# HEAT INDUCIBLE LIPASE1 (HIL1) in Arabidopsis thaliana

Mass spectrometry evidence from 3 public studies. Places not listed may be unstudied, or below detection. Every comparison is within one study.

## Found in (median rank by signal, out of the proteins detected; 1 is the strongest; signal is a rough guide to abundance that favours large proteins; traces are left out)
leaf; #1700 of 3700 (1 study)
shoot; #1900 of 3700 (1 study)
seed; #4600 of 7800 (1 study)